UBP12 – Ubiquitin C-terminal hydrolase 12 in Arabidopsis thaliana

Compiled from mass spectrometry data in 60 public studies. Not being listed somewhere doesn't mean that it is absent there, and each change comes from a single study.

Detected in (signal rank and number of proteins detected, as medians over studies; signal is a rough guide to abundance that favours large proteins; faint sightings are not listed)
leaf epidermis [#340 of 3700 (1 study)]
seed [#1200 of 7800 (1 study)]
root [#1100 of 5700 (6 studies, 880 to 2400)]
cultured cells [#1200 of 5100 (2 studies, 800 to 1600)]
leaf trichomes [#530 of 940 (1 study)]
dry seed [#940 of 2800 (1 study)]
leaf epidermis (Arabidopsis thaliana with Fusarium graminearum) [#1200 of 3600 (1 study)]
leaf [#1100 of 2900 (10 studies, middle half 860 to 1900)]
shoot [#1400 of 4400 (5 studies, 820 to 3900)]
mature pollen [#1400 of 3700 (1 study)]
seedling [#1400 of 4000 (17 studies, middle half 1100 to 1600)]
cell suspension culture [#1600 of 4800 (1 study)]
rosette [#1300 of 3100 (4 studies, 770 to 2100)]
embryo [#1200 of 1900 (1 study)]
whole plant [#1900 of 4600 (5 studies, 640 to 2800)]
seedling (Arabidopsis thaliana with Actinacidiphila cocklensis) [#1400 of 2400 (1 study)]
seedling (Arabidopsis thaliana with Actinacidiphila bryophytorum) [#1600 of 2400 (1 study)]

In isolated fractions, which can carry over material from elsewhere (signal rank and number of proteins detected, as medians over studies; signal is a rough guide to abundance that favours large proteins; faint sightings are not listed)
cotyledon, soluble fraction [#250 of 1800 (1 study)]
cell suspension culture, soluble fraction [#1500 of 6000 (1 study)]

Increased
iron deficiency vs control — rosette leaves of hydroponically grown Arabidopsis thaliana Col-0 plants — 1.8× (n=4)
pNHP1 line vs wild type — leaves of 28-day-old Arabidopsis thaliana plants — 3.5× (n=3)
pNHP2 line vs wild type — leaves of 28-day-old Arabidopsis thaliana plants — 3.5× (n=3)
24 h white light vs 0 h (etiolated) — whole seedlings of Arabidopsis thaliana Col-0 grown 3 days in the dark — 1.6× (n=3)
48 h white light vs 0 h (etiolated) — whole seedlings of Arabidopsis thaliana Col-0 grown 3 days in the dark — 2.5× (n=3)
72 h white light vs 0 h (etiolated) — whole seedlings of Arabidopsis thaliana Col-0 grown 3 days in the dark — 3.1× (n=3)
96 h white light vs 0 h (etiolated) — whole seedlings of Arabidopsis thaliana Col-0 grown 3 days in the dark — 3.2× (n=3)

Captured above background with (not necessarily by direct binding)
K48-linked tetraubiquitin pull-down vs monoubiquitin — pull-downs from leaves of four-week-old Arabidopsis thaliana plants 24 h after inoculation with Pseudomonas syringae pv. maculicola ES4326 — 2.4× (n=3)
M1-linked tetraubiquitin pull-down vs monoubiquitin — pull-downs from leaves of four-week-old Arabidopsis thaliana plants 24 h after inoculation with Pseudomonas syringae pv. maculicola ES4326 — 2.2× (n=3)
GIGANTEA-3xFLAG-6His pull-down at ZT3 vs wild-type control pull-down — tandem affinity pull-downs (FLAG and His) from rosettes of short-day grown Arabidopsis thaliana plants — quantified only in GI ZT3 (n=5)
GIGANTEA-3xFLAG-6His pull-down at ZT7 vs wild-type control pull-down — tandem affinity pull-downs (FLAG and His) from rosettes of short-day grown Arabidopsis thaliana plants — quantified only in GI ZT7 (n=5)
GIGANTEA-3xFLAG-6His pull-down at ZT11 vs wild-type control pull-down — tandem affinity pull-downs (FLAG and His) from rosettes of short-day grown Arabidopsis thaliana plants — quantified only in GI ZT11 (n=5)
GIGANTEA-3xFLAG-6His pull-down at ZT15 vs wild-type control pull-down — tandem affinity pull-downs (FLAG and His) from rosettes of short-day grown Arabidopsis thaliana plants — quantified only in GI ZT15 (n=5)
BIN2-YFP-TurboID vs YFP-YFP-TurboID proximity labeling — transgenic Arabidopsis thaliana seedlings expressing TurboID fusions, grown 16 days on 14N or 15N medium — 3.8× (n=2)
3HA-FBW2 pull-down in ago1-27 mutant vs Col-0 control — anti-HA immunoprecipitates from Arabidopsis thaliana seedlings — quantified only in FBW2 in ago1-27 (n=4)
GBPL3-TurboID-3HA pull-down vs wild-type control pull-down — streptavidin pull-downs from biotin-treated 7-day-old Arabidopsis thaliana seedlings — quantified only in GBPL3 bait (n=2)
PNET1-TurboID pull-down vs wild type — streptavidin pull-downs of biotinylated proteins from 4-day-old Arabidopsis thaliana seedlings — quantified only in PNET1-TurboID (n=2)

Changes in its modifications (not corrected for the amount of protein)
K662 ubiquitination (K-ε-GG) (Q9FPT1): dexamethasone (10 µM, 6 h, VND7 induction) vs mock, in VND7-VP16-GR line — 10-day-old Arabidopsis thaliana seedlings — 1.8× higher (n=4)